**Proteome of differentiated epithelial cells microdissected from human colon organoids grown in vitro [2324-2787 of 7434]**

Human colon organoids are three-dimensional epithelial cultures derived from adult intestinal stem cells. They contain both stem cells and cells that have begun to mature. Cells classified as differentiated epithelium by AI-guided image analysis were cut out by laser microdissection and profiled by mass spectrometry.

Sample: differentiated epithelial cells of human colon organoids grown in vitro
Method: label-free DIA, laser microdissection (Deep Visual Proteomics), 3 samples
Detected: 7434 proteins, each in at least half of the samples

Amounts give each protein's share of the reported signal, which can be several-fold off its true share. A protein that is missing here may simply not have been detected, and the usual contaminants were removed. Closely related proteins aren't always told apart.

Ubiquitin-protein ligase E3A (UBE3A): 52 ppm; Zinc finger RNA-binding protein (ZFR): 52 ppm; Serine/threonine-protein kinase N2 (PKN2): 52 ppm; CAAX prenyl protease 1 homolog (ZMPSTE24): 52 ppm; Male-specific lethal 1 homolog (MSL1): 52 ppm; Muscleblind-like protein 1 (MBNL1): 52 ppm; TRIO and F-actin-binding protein (TRIOBP): 52 ppm; ATP-dependent RNA helicase DDX39A (DDX39A): 52 ppm; Golgin subfamily A member 4 (GOLGA4): 52 ppm; Receptor-interacting serine/threonine-protein kinase 3 (RIPK3): 51 ppm; Alpha-parvin (PARVA): 51 ppm; NADH dehydrogenase [ubiquinone] iron-sulfur protein 6, mitochondrial (NDUFS6): 51 ppm; Prefoldin subunit 3 (VBP1): 51 ppm; Double-strand break repair protein MRE11 (MRE11): 51 ppm; Acylglycerol kinase, mitochondrial (AGK): 51 ppm; NADH dehydrogenase [ubiquinone] 1 alpha subcomplex subunit 12 (NDUFA12): 51 ppm; TBC1 domain family member 4 (TBC1D4): 51 ppm; COP9 signalosome complex subunit 2 (COPS2): 51 ppm; Protein NDRG3 (NDRG3): 51 ppm; Transmembrane protein 238 (TMEM238): 51 ppm; Putative RNA-binding protein Luc7-like 2 (LUC7L2): 51 ppm; Signal peptidase complex catalytic subunit SEC11C (SEC11C): 51 ppm; V-type proton ATPase subunit H (ATP6V1H): 51 ppm; DNA mismatch repair protein Msh6 (MSH6): 51 ppm; Nucleobindin-2 (NUCB2): 51 ppm.
GTPase-activating protein and VPS9 domain-containing protein 1 (GAPVD1): 51 ppm; Alpha-taxilin (TXLNA): 51 ppm; Protein phosphatase 1 regulatory subunit 3G (PPP1R3G): 51 ppm; Adapter molecule crk (CRK): 51 ppm; Ribosome biogenesis protein BRX1 homolog (BRIX1): 51 ppm; Transforming acidic coiled-coil-containing protein 2 (TACC2): 51 ppm; WD repeat-containing protein 43 (WDR43): 51 ppm; Histone-arginine methyltransferase CARM1 (CARM1): 51 ppm; 26S proteasome non-ATPase regulatory subunit 10 (PSMD10): 51 ppm; Ras-related protein Rab-27A (RAB27A): 51 ppm; Amidophosphoribosyltransferase (PPAT): 51 ppm; Integrin alpha-V (ITGAV): 51 ppm; H/ACA ribonucleoprotein complex subunit 2 (NHP2): 51 ppm; Parathymosin (PTMS): 51 ppm; COP9 signalosome complex subunit 5 (COPS5): 51 ppm; Cytochrome c oxidase subunit 1 (MT-CO1): 51 ppm; 11-beta-hydroxysteroid dehydrogenase type 2 (HSD11B2): 51 ppm; Gamma-glutamylcyclotransferase (GGCT): 51 ppm; Rho-related GTP-binding protein RhoC (RHOC): 51 ppm; Ubiquitin-like protein 4A (UBL4A): 51 ppm; Nuclear cap-binding protein subunit 1 (NCBP1): 51 ppm; RNA-binding protein Musashi homolog 2 (MSI2): 51 ppm; Protein Dr1 (DR1): 51 ppm; AMP deaminase 2 (AMPD2): 50 ppm; Cathepsin B (CTSB): 50 ppm.
Prostaglandin E synthase 2 (PTGES2): 50 ppm; Translation initiation factor eIF2B subunit beta (EIF2B2): 50 ppm; Exosome complex exonuclease RRP44 (DIS3): 50 ppm; Tripartite motif-containing protein 2 (TRIM2): 50 ppm; Protein NOXP20 (FAM114A1): 50 ppm; Proteasome inhibitor PI31 subunit (PSMF1): 50 ppm; Death-associated protein 1 (DAP): 50 ppm; Sec1 family domain-containing protein 1 (SCFD1): 50 ppm; Protein RRP5 homolog (PDCD11): 50 ppm; Lysophospholipase-like protein 1 (LYPLAL1): 50 ppm; Importin subunit alpha-5 (KPNA1): 50 ppm; Rho guanine nucleotide exchange factor 2 (ARHGEF2): 50 ppm; Superkiller complex protein 8 (SKIC8): 50 ppm; CD99 antigen (CD99): 50 ppm; DNA-directed RNA polymerase II subunit RPB1 (POLR2A): 50 ppm; Protein PAT1 homolog 1 (PATL1): 50 ppm; Septin-8 (SEPTIN8): 50 ppm; DnaJ homolog subfamily A member 3, mitochondrial (DNAJA3): 50 ppm; Interferon-induced, double-stranded RNA-activated protein kinase (EIF2AK2): 50 ppm; E3 ubiquitin-protein ligase NEDD4-like (NEDD4L): 50 ppm; Protein DOP1B (DOP1B): 50 ppm; Tubulin beta-2A chain (TUBB2A): 50 ppm; Huntingtin-interacting protein K (HYPK): 50 ppm; Nicotinate phosphoribosyltransferase (NAPRT): 50 ppm; Fibronectin (FN1): 50 ppm.
Chromogranin-A (CHGA): 50 ppm; Mitochondrial import receptor subunit TOM34 (TOMM34): 50 ppm; WD repeat and FYVE domain-containing protein 1 (WDFY1): 50 ppm; Golgin subfamily A member 3 (GOLGA3): 50 ppm; Interferon-induced 35 kDa protein (IFI35): 50 ppm; V-type proton ATPase subunit F (ATP6V1F): 50 ppm; Vesicle transport protein SEC20 (BNIP1): 49 ppm; General transcription factor IIF subunit 1 (GTF2F1): 49 ppm; [F-actin]-monooxygenase MICAL1 (MICAL1): 49 ppm; Centromere-associated protein E (CENPE): 49 ppm; Exportin-4 (XPO4): 49 ppm; Guanine nucleotide-binding protein subunit alpha-13 (GNA13): 49 ppm; Stromal membrane-associated protein 2 (SMAP2): 49 ppm; Aladin (AAAS): 49 ppm; PC4 and SFRS1-interacting protein (PSIP1): 49 ppm; Serine/threonine-protein kinase 26 (STK26): 49 ppm; [F-actin]-monooxygenase MICAL3 (MICAL3): 49 ppm; U4/U6 small nuclear ribonucleoprotein Prp3 (PRPF3): 49 ppm; Ankyrin repeat domain-containing protein SOWAHC (SOWAHC): 49 ppm; Mitochondrial import receptor subunit TOM6 homolog (TOMM6): 49 ppm; Sialate O-acetylesterase (SIAE): 49 ppm; RRP12-like protein (RRP12): 49 ppm; Choline transporter-like protein 1 (SLC44A1): 49 ppm; NADH-ubiquinone oxidoreductase chain 5 (MT-ND5): 49 ppm; ATP-dependent (S)-NAD(P)H-hydrate dehydratase (NAXD): 49 ppm.
Interferon regulatory factor 6 (IRF6): 49 ppm; DNA-directed RNA polymerases I, II, and III subunit RPABC3 (POLR2H): 49 ppm; Cohesin subunit SA-2 (STAG2): 49 ppm; Conserved oligomeric Golgi complex subunit 6 (COG6): 49 ppm; Mitochondrial carnitine/acylcarnitine carrier protein (SLC25A20): 49 ppm; CCR4-NOT transcription complex subunit 3 (CNOT3): 49 ppm; Stromal cell-derived factor 2-like protein 1 (SDF2L1): 49 ppm; Selenoprotein S (SELENOS): 49 ppm; Nucleoporin Nup43 (NUP43): 49 ppm; Large ribosomal subunit protein bL17m (MRPL17): 49 ppm; Acyl-coenzyme A thioesterase 8 (ACOT8): 49 ppm; E3 ubiquitin-protein ligase TRIM11 (TRIM11): 49 ppm; Cytoskeleton-associated protein 5 (CKAP5): 49 ppm; Protein PAXX (PAXX): 49 ppm; Phosphatidylinositol 3-kinase catalytic subunit type 3 (PIK3C3): 49 ppm; Fructose-2,6-bisphosphatase TIGAR (TIGAR): 48 ppm; Transmembrane protein 214 (TMEM214): 48 ppm; U4/U6 small nuclear ribonucleoprotein Prp31 (PRPF31): 48 ppm; WAS/WASL-interacting protein family member 2 (WIPF2): 48 ppm; Cdc42-interacting protein 4 (TRIP10): 48 ppm; PITH domain-containing protein 1 (PITHD1): 48 ppm; GTP-binding protein Rheb (RHEB): 48 ppm; Protein O-GlcNAcase (OGA): 48 ppm; Alpha-ketoglutarate-dependent dioxygenase alkB homolog 7, mitochondrial (ALKBH7): 48 ppm; DCC-interacting protein 13-alpha (APPL1): 48 ppm.
Conserved oligomeric Golgi complex subunit 4 (COG4): 48 ppm; Sorting nexin-4 (SNX4): 48 ppm; Protein Spindly (SPDL1): 48 ppm; D-glucuronyl C5-epimerase (GLCE): 48 ppm; Peroxisomal membrane protein PEX14 (PEX14): 48 ppm; Mitochondrial intermembrane space import and assembly protein 40 (CHCHD4): 48 ppm; Plasma membrane calcium-transporting ATPase 1 (ATP2B1): 48 ppm; Acyl-CoA 6-desaturase (FADS2): 48 ppm; RNA helicase aquarius (AQR): 48 ppm; Palladin (PALLD): 48 ppm; Lysine-specific histone demethylase 1A (KDM1A): 48 ppm; Egl nine homolog 1 (EGLN1): 47 ppm; Protein LSM14 homolog A (LSM14A): 47 ppm; Protein LZIC (LZIC): 47 ppm; Ras-related protein Rap-2b (RAP2B): 47 ppm; Partitioning defective 6 homolog beta (PARD6B): 47 ppm; Polypeptide N-acetylgalactosaminyltransferase 4 (GALNT4): 47 ppm; Chronophin (PDXP): 47 ppm; Immunoglobulin superfamily member 3 (IGSF3): 47 ppm; MOB-like protein phocein (MOB4): 47 ppm; Protein cholesin (CHLSN): 47 ppm; WD repeat-containing protein 75 (WDR75): 47 ppm; Rho guanine nucleotide exchange factor 1 (ARHGEF1): 47 ppm; Translational activator of cytochrome c oxidase 1 (TACO1): 47 ppm; Kinesin light chain 1 (KLC1): 47 ppm.
THO complex subunit 2 (THOC2): 47 ppm; Large ribosomal subunit protein mL45 (MRPL45): 47 ppm; Testis-expressed protein 264 (TEX264): 47 ppm; Ankyrin repeat domain-containing protein 22 (ANKRD22): 47 ppm; Peptidyl-prolyl cis-trans isomerase FKBP8 (FKBP8): 47 ppm; Late secretory pathway protein AVL9 homolog (AVL9): 47 ppm; Triokinase/FMN cyclase (TKFC): 47 ppm; Charged multivesicular body protein 6 (CHMP6): 47 ppm; Dehydrogenase/reductase SDR family member 6 (BDH2): 47 ppm; 60S ribosomal export protein NMD3 (NMD3): 47 ppm; Crooked neck-like protein 1 (CRNKL1): 47 ppm; Vacuolar protein sorting-associated protein 28 homolog (VPS28): 47 ppm; Cullin-3 (CUL3): 47 ppm; Coagulation factor IX (F9): 47 ppm; Mitochondrial import inner membrane translocase subunit Tim8 A (TIMM8A): 47 ppm; Protein diaphanous homolog 2 (DIAPH2): 47 ppm; COP9 signalosome complex subunit 8 (COPS8): 47 ppm; ADP/ATP translocase 1 (SLC25A4): 47 ppm; Protein disulfide-isomerase TMX3 (TMX3): 47 ppm; Heterogeneous nuclear ribonucleoprotein L-like (HNRNPLL): 47 ppm; Protein ITPRID2 (ITPRID2): 47 ppm; POTE ankyrin domain family member J (POTEJ): 47 ppm; Heat shock 70 kDa protein 14 (HSPA14): 47 ppm; Chitobiosyldiphosphodolichol beta-mannosyltransferase (ALG1): 47 ppm; BCL2/adenovirus E1B 19 kDa protein-interacting protein 3-like (BNIP3L): 47 ppm.
Adenylosuccinate lyase (ADSL): 47 ppm; Glutamyl-tRNA(Gln) amidotransferase subunit B, mitochondrial (GATB): 47 ppm; Dipeptidyl peptidase 1 (CTSC): 47 ppm; General transcription factor IIF subunit 2 (GTF2F2): 47 ppm; Signal transducer and activator of transcription 6 (STAT6): 47 ppm; GMP reductase 2 (GMPR2): 47 ppm; Arfaptin-2 (ARFIP2): 47 ppm; Charged multivesicular body protein 5 (CHMP5): 46 ppm; Exostosin-2 (EXT2): 46 ppm; Rho GTPase-activating protein 17 (ARHGAP17): 46 ppm; Zinc transporter SLC39A7 (SLC39A7): 46 ppm; Nesprin-2 (SYNE2): 46 ppm; Signal-transducing adaptor protein 2 (STAP2): 46 ppm; Large ribosomal subunit protein uL4m (MRPL4): 46 ppm; EH domain-containing protein 2 (EHD2): 46 ppm; Plasma protease C1 inhibitor (SERPING1): 46 ppm; Diacylglycerol kinase alpha (DGKA): 46 ppm; Small ribosomal subunit protein mS40 (MRPS18B): 46 ppm; Gasdermin-B (GSDMB): 46 ppm; Phosphoglycerate kinase 2 (PGK2): 46 ppm; TATA element modulatory factor (TMF1): 46 ppm; GRIP and coiled-coil domain-containing protein 2 (GCC2): 46 ppm; Ferroptosis suppressor protein 1 (AIFM2): 46 ppm; Large ribosomal subunit protein bL9m (MRPL9): 46 ppm; Diamine oxidase [copper-containing] (AOC1): 46 ppm.
Surfeit locus protein 6 (SURF6): 46 ppm; Neutral cholesterol ester hydrolase 1 (NCEH1): 46 ppm; RNA polymerase-associated protein RTF1 homolog (RTF1): 46 ppm; Paxillin (PXN): 46 ppm; Protein SCO2 homolog, mitochondrial (SCO2): 46 ppm; Iron-sulfur cluster assembly factor IBA57, mitochondrial (IBA57): 46 ppm; Arylsulfatase L (ARSL): 46 ppm; Cytochrome c oxidase subunit NDUFA4 (NDUFA4): 46 ppm; Nuclear pore complex protein Nup133 (NUP133): 46 ppm; Dynein light chain Tctex-type 1 (DYNLT1): 46 ppm; Exocyst complex component 1 (EXOC1): 46 ppm; Probable cytosolic iron-sulfur protein assembly protein CIAO1 (CIAO1): 46 ppm; Phosphatidylinositol transfer protein alpha isoform (PITPNA): 46 ppm; ER membrane protein complex subunit 2 (EMC2): 46 ppm; Synaptosomal-associated protein 29 (SNAP29): 46 ppm; Ribosome biogenesis protein WDR12 (WDR12): 46 ppm; Acid ceramidase (ASAH1): 46 ppm; Aldo-keto reductase family 1 member B1 (AKR1B1): 46 ppm; Visinin-like protein 1 (VSNL1): 46 ppm; Cullin-4B (CUL4B): 46 ppm; Arpin (ARPIN): 46 ppm; Tripartite motif-containing protein 16 (TRIM16): 46 ppm; Target of Myb1 membrane trafficking protein (TOM1): 46 ppm; YTH domain-containing family protein 3 (YTHDF3): 46 ppm; Glutamate--cysteine ligase regulatory subunit (GCLM): 46 ppm.
Cleavage stimulation factor subunit 1 (CSTF1): 45 ppm; Probable ATP-dependent RNA helicase DDX47 (DDX47): 45 ppm; Microtubule-actin cross-linking factor 1, isoforms 1/2/3/4/5 (MACF1): 45 ppm; Eukaryotic translation initiation factor 4E-binding protein 1 (EIF4EBP1): 45 ppm; Protein phosphatase inhibitor 2 (PPP1R2): 45 ppm; Pumilio homolog 1 (PUM1): 45 ppm; ADP-ribose glycohydrolase MACROD1 (MACROD1): 45 ppm; CUB domain-containing protein 1 (CDCP1): 45 ppm; Nectin-2 (NECTIN2): 45 ppm; Dynactin subunit 4 (DCTN4): 45 ppm; Soluble calcium-activated nucleotidase 1 (CANT1): 45 ppm; U4/U6 small nuclear ribonucleoprotein Prp4 (PRPF4): 45 ppm; Pre-mRNA 3'-end-processing factor FIP1 (FIP1L1): 45 ppm; Prefoldin subunit 4 (PFDN4): 45 ppm; Epsin-1 (EPN1): 45 ppm; Casein kinase I isoform delta (CSNK1D): 45 ppm; Myotubularin (MTM1): 45 ppm; TSC22 domain family protein 4 (TSC22D4): 45 ppm; Prosaposin (PSAP): 45 ppm; Mitochondrial enolase superfamily member 1 (ENOSF1): 45 ppm; Protein phosphatase 1A (PPM1A): 45 ppm; Cytochrome P450 4F2 (CYP4F2): 45 ppm; Zinc finger CCHC domain-containing protein 8 (ZCCHC8): 45 ppm; GRB10-interacting GYF protein 2 (GIGYF2): 45 ppm; E3 ubiquitin-protein ligase LRSAM1 (LRSAM1): 45 ppm.
Mucin-1 (MUC1): 45 ppm; Disabled homolog 2-interacting protein (DAB2IP): 45 ppm; Intermembrane lipid transfer protein VPS13A (VPS13A): 45 ppm; Large ribosomal subunit protein uL13m (MRPL13): 45 ppm; BRCA2 and CDKN1A-interacting protein (BCCIP): 45 ppm; Alpha-N-acetylgalactosaminide alpha-2,6-sialyltransferase 1 (ST6GALNAC1): 45 ppm; Peptidyl-prolyl cis-trans isomerase-like 4 (PPIL4): 45 ppm; Glucosamine-6-phosphate deaminase 1 (GNPDA1): 45 ppm; Eosinophil peroxidase (EPX): 45 ppm; Ragulator complex protein LAMTOR5 (LAMTOR5): 45 ppm; RalBP1-associated Eps domain-containing protein 1 (REPS1): 45 ppm; TBC1 domain family member 2B (TBC1D2B): 45 ppm; Taperin (TPRN): 45 ppm; ATPase WRNIP1 (WRNIP1): 45 ppm; Adaptin ear-binding coat-associated protein 2 (NECAP2): 45 ppm; Ankyrin repeat and KH domain-containing protein 1 (ANKHD1): 44 ppm; Caspase recruitment domain-containing protein 19 (CARD19): 44 ppm; Rab5 GDP/GTP exchange factor (RABGEF1): 44 ppm; AP-3 complex subunit mu-1 (AP3M1): 44 ppm; Long-chain fatty acid transport protein 4 (SLC27A4): 44 ppm; ATP synthase F(0) complex subunit a (MT-ATP6): 44 ppm; Glutamine synthetase (GLUL): 44 ppm; E3 ubiquitin-protein ligase HECTD3 (HECTD3): 44 ppm; Poly(A) polymerase alpha (PAPOLA): 44 ppm; Uncharacterized protein MISP3 (MISP3): 44 ppm.
Glutamate-rich WD repeat-containing protein 1 (GRWD1): 44 ppm; Sequestosome-1 (SQSTM1): 44 ppm; Nucleoporin NUP35 (NUP35): 44 ppm; Alanine aminotransferase 2 (GPT2): 44 ppm; NudC domain-containing protein 2 (NUDCD2): 44 ppm; Guanine nucleotide-binding protein G(I)/G(S)/G(O) subunit gamma-7 (GNG7): 44 ppm; 3 beta-hydroxysteroid dehydrogenase/Delta 5-->4-isomerase type 1 (HSD3B1): 44 ppm; Dual specificity protein phosphatase 23 (DUSP23): 44 ppm; Parafibromin (CDC73): 44 ppm; Deoxyribose-phosphate aldolase (DERA): 44 ppm; Xaa-Arg dipeptidase (PM20D2): 44 ppm; Endonuclease G, mitochondrial (ENDOG): 44 ppm; Dual E2 ubiquitin-conjugating enzyme/E3 ubiquitin-protein ligase BIRC6 (BIRC6): 44 ppm; Lariat debranching enzyme (DBR1): 44 ppm; Scaffold attachment factor B2 (SAFB2): 44 ppm; RNA-binding protein 12B (RBM12B): 44 ppm; RAB11-binding protein RELCH (RELCH): 44 ppm; Leukocyte receptor cluster member 9 (LENG9): 44 ppm; SPARC-related modular calcium-binding protein 2 (SMOC2): 44 ppm; Neuralized-like protein 4 (NEURL4): 44 ppm; Beta-1-syntrophin (SNTB1): 44 ppm; Partitioning defective 3 homolog (PARD3): 44 ppm; Phytanoyl-CoA dioxygenase, peroxisomal (PHYH): 44 ppm; Focal adhesion kinase 1 (PTK2): 44 ppm; Nectin-1 (NECTIN1): 44 ppm.
Serine/threonine-protein kinase VRK1 (VRK1): 44 ppm; Optineurin (OPTN): 44 ppm; Rho GTPase-activating protein 27 (ARHGAP27): 44 ppm; E3 ubiquitin-protein ligase TRIM21 (TRIM21): 44 ppm; Leucine-rich repeat-containing protein 40 (LRRC40): 44 ppm; Small acidic protein (SMAP): 44 ppm; Sister chromatid cohesion protein PDS5 homolog A (PDS5A): 44 ppm; Pleiotropic regulator 1 (PLRG1): 44 ppm; AP-1 complex subunit gamma-like 2 (AP1G2): 44 ppm; ADP-ribosylation factor-like protein 2 (ARL2): 44 ppm; Calcineurin subunit B type 1 (PPP3R1): 44 ppm; Selenoprotein H (SELENOH): 44 ppm; Kallikrein-10 (KLK10): 43 ppm; Large ribosomal subunit protein uL23m (MRPL23): 43 ppm; Serine palmitoyltransferase 2 (SPTLC2): 43 ppm; Acetyl-coenzyme A synthetase 2-like, mitochondrial (ACSS1): 43 ppm; Thymocyte nuclear protein 1 (THYN1): 43 ppm; Gem-associated protein 5 (GEMIN5): 43 ppm; Disks large homolog 3 (DLG3): 43 ppm; NADH dehydrogenase [ubiquinone] 1 beta subcomplex subunit 6 (NDUFB6): 43 ppm; RNA polymerase II-associated factor 1 homolog (PAF1): 43 ppm; Enhancer of mRNA-decapping protein 3 (EDC3): 43 ppm; WD repeat-containing protein 11 (WDR11): 43 ppm; N-terminal kinase-like protein (SCYL1): 43 ppm; Cysteine and histidine-rich domain-containing protein 1 (CHORDC1): 43 ppm.
rRNA methyltransferase 3, mitochondrial (MRM3): 43 ppm; Heme A synthase COX15 (COX15): 43 ppm; V-type proton ATPase subunit C 1 (ATP6V1C1): 43 ppm; Epithelial splicing regulatory protein 2 (ESRP2): 43 ppm; Regulation of nuclear pre-mRNA domain-containing protein 1B (RPRD1B): 43 ppm; Melanoregulin (MREG): 43 ppm; Lys-63-specific deubiquitinase BRCC36 (BRCC3): 43 ppm; Kelch repeat and BTB domain-containing protein 11 (KBTBD11): 43 ppm; Large ribosomal subunit protein uL10m (MRPL10): 43 ppm; RNA-binding protein NOB1 (NOB1): 43 ppm; Regulation of nuclear pre-mRNA domain-containing protein 1A (RPRD1A): 43 ppm; YLP motif-containing protein 1 (YLPM1): 43 ppm; Selenide, water dikinase 2 (SEPHS2): 43 ppm; Chromobox protein homolog 1 (CBX1): 43 ppm; Alpha-(1,6)-fucosyltransferase (FUT8): 43 ppm; Multifunctional methyltransferase subunit TRM112-like protein (TRMT112): 43 ppm; Myc box-dependent-interacting protein 1 (BIN1): 43 ppm; F-box/LRR-repeat protein 8 (FBXL8): 43 ppm; Serum amyloid A-4 protein (SAA4): 43 ppm; MICOS complex subunit MIC26 (APOO): 43 ppm; mRNA cap guanine-N(7) methyltransferase (RNMT): 43 ppm; Proliferation marker protein Ki-67 (MKI67): 43 ppm; GRIP and coiled-coil domain-containing protein 1 (GCC1): 43 ppm; Eukaryotic translation initiation factor 3 subunit M (EIF3M): 42 ppm; Fatty-acid amide hydrolase 1 (FAAH): 42 ppm.
Protocadherin-1 (PCDH1): 42 ppm; Protein FAM50A (FAM50A): 42 ppm; Arginase-1 (ARG1): 42 ppm; Glutathione S-transferase Mu 1 (GSTM1): 42 ppm; Unconventional myosin-XVB (MYO15B): 42 ppm; L-2-hydroxyglutarate dehydrogenase, mitochondrial (L2HGDH): 42 ppm; Cyclin-Y (CCNY): 42 ppm; Cytokine-like nuclear factor N-PAC (GLYR1): 42 ppm; Adhesion G protein-coupled receptor E5 (ADGRE5): 42 ppm; ADP-ribosylation factor GTPase-activating protein 1 (ARFGAP1): 42 ppm; Small ribosomal subunit protein uS14 (RPS29): 42 ppm; Protein transport protein Sec24B (SEC24B): 42 ppm; Serine/threonine-protein phosphatase 2A 56 kDa regulatory subunit alpha isoform (PPP2R5A): 42 ppm; SUN domain-containing protein 1 (SUN1): 42 ppm; Protein enabled homolog (ENAH): 42 ppm; Heme oxygenase 1 (HMOX1): 42 ppm; SLAIN motif-containing protein 2 (SLAIN2): 42 ppm; Protein 4.1 (EPB41): 42 ppm; NudC domain-containing protein 1 (NUDCD1): 42 ppm; Translocon-associated protein subunit gamma (SSR3): 42 ppm; Ribose-5-phosphate isomerase (RPIA): 42 ppm; Putative GTP-binding protein 6 (GTPBP6): 42 ppm; Inactive C-alpha-formylglycine-generating enzyme 2 (SUMF2): 42 ppm; Prostaglandin reductase 2 (PTGR2): 42 ppm; Replication factor C subunit 5 (RFC5): 42 ppm.
Conserved oligomeric Golgi complex subunit 2 (COG2): 42 ppm; Axin interactor, dorsalization-associated protein (AIDA): 42 ppm; Splicing regulatory glutamine/lysine-rich protein 1 (SREK1): 42 ppm; Ras-related protein Rab-13 (RAB13): 42 ppm; Pirin (PIR): 42 ppm; Transcription elongation factor SPT6 (SUPT6H): 42 ppm; Coiled-coil domain-containing protein 12 (CCDC12): 42 ppm; Cytoplasmic protein NCK2 (NCK2): 42 ppm; Lysocardiolipin acyltransferase 1 (LCLAT1): 42 ppm; Exportin-T (XPOT): 42 ppm; Delta(14)-sterol reductase TM7SF2 (TM7SF2): 42 ppm; Protein VAC14 homolog (VAC14): 42 ppm; SNW domain-containing protein 1 (SNW1): 42 ppm; Phosphomevalonate kinase (PMVK): 42 ppm; Protein sel-1 homolog 1 (SEL1L): 42 ppm; Xaa-Pro dipeptidase (PEPD): 42 ppm; Calcium/calmodulin-dependent protein kinase type II subunit gamma (CAMK2G): 42 ppm; Large ribosomal subunit protein mL44 (MRPL44): 42 ppm; Nuclear receptor corepressor 1 (NCOR1): 42 ppm; 6-phosphofructo-2-kinase/fructose-2,6-bisphosphatase 3 (PFKFB3): 42 ppm; Conserved oligomeric Golgi complex subunit 5 (COG5): 42 ppm; Protein virilizer homolog (VIRMA): 42 ppm; Anthrax toxin receptor 1 (ANTXR1): 42 ppm; N-alpha-acetyltransferase 50 (NAA50): 42 ppm; GTP-binding protein 1 (GTPBP1): 42 ppm.
Intelectin-1 (ITLN1): 42 ppm; CCR4-NOT transcription complex subunit 2 (CNOT2): 42 ppm; U3 small nucleolar RNA-associated protein NOL7 (NOL7): 41 ppm; GSK3B-interacting protein (GSKIP): 41 ppm; Microtubule-associated protein 1S (MAP1S): 41 ppm; 2-oxoisovalerate dehydrogenase subunit beta, mitochondrial (BCKDHB): 41 ppm; ADP-ribosylation factor-like protein 6-interacting protein 4 (ARL6IP4): 41 ppm; Liprin-beta-2 (PPFIBP2): 41 ppm; BSD domain-containing protein 1 (BSDC1): 41 ppm; Band 4.1-like protein 3 (EPB41L3): 41 ppm; Nucleoporin Nup37 (NUP37): 41 ppm; 5'(3')-deoxyribonucleotidase, cytosolic type (NT5C): 41 ppm; MMS19 nucleotide excision repair protein homolog (MMS19): 41 ppm; SWI/SNF complex subunit SMARCC1 (SMARCC1): 41 ppm; Band 4.1-like protein 4B (EPB41L4B): 41 ppm; Golgi-specific brefeldin A-resistance guanine nucleotide exchange factor 1 (GBF1): 41 ppm; Myosin light chain 6B (MYL6B): 41 ppm; Polymerase delta-interacting protein 3 (POLDIP3): 41 ppm; Transcriptional repressor p66-alpha (GATAD2A): 41 ppm; Tyrosine-protein kinase SYK (SYK): 41 ppm; Charged multivesicular body protein 1a (CHMP1A): 41 ppm; Rho-associated protein kinase 1 (ROCK1): 41 ppm; Hepatoma-derived growth factor-related protein 2 (HDGFL2): 41 ppm; Maleylacetoacetate isomerase (GSTZ1): 41 ppm; Zinc phosphodiesterase ELAC protein 2 (ELAC2): 41 ppm.
Selenocysteine lyase (SCLY): 41 ppm; WD repeat-containing protein 18 (WDR18): 41 ppm; CTTNBP2 N-terminal-like protein (CTTNBP2NL): 41 ppm; Homogentisate 1,2-dioxygenase (HGD): 41 ppm; Serine hydrolase BPHL (BPHL): 41 ppm; Transcription factor Gibbin (AHDC1): 41 ppm; Small ribosomal subunit protein mS35 (MRPS35): 41 ppm; Ceramide synthase 2 (CERS2): 41 ppm; Pyroglutamyl-peptidase 1 (PGPEP1): 41 ppm; Large ribosomal subunit protein mL39 (MRPL39): 41 ppm; Transcription and mRNA export factor ENY2 (ENY2): 41 ppm; 17S U2 SnRNP complex component HTATSF1 (HTATSF1): 41 ppm; UDP-N-acetylglucosamine--peptide N-acetylglucosaminyltransferase 110 kDa subunit (OGT): 41 ppm; SH3 and PX domain-containing protein 2B (SH3PXD2B): 41 ppm; Malonyl-CoA-acyl carrier protein transacylase, mitochondrial (MCAT): 41 ppm; Protein kinase domain-containing protein (A0A1B0GUL7): 41 ppm; Acyl-coenzyme A diphosphatase NUDT19 (NUDT19): 41 ppm; Paired amphipathic helix protein Sin3a (SIN3A): 41 ppm; SWI/SNF-related matrix-associated actin-dependent regulator of chromatin subfamily E member 1 (SMARCE1): 41 ppm; Intermembrane lipid transfer protein VPS13C (VPS13C): 41 ppm; Syntaxin-binding protein 3 (STXBP3): 41 ppm; DNA damage-binding protein 2 (DDB2): 41 ppm; Plakophilin-1 (PKP1): 41 ppm; Conserved oligomeric Golgi complex subunit 7 (COG7): 41 ppm; Syntaxin-binding protein 6 (STXBP6): 40 ppm.
ORM1-like protein 3 (ORMDL3): 40 ppm; Small ribosomal subunit protein uS7m (MRPS7): 40 ppm; Geranylgeranyl transferase type-2 subunit beta (RABGGTB): 40 ppm; Kinesin-like protein KIF2A (KIF2A): 40 ppm; Choline transporter-like protein 2 (SLC44A2): 40 ppm; Exocyst complex component 3 (EXOC3): 40 ppm; Conserved oligomeric Golgi complex subunit 3 (COG3): 40 ppm; La-related protein 7 (LARP7): 40 ppm; Inner nuclear membrane protein Man1 (LEMD3): 40 ppm; Serine/threonine-protein kinase TAO3 (TAOK3): 40 ppm; Serine incorporator 5 (SERINC5): 40 ppm; Abscission/NoCut checkpoint regulator (ZFYVE19): 40 ppm; Pre-mRNA-splicing factor 38B (PRPF38B): 40 ppm; Aquaporin-5 (AQP5): 40 ppm.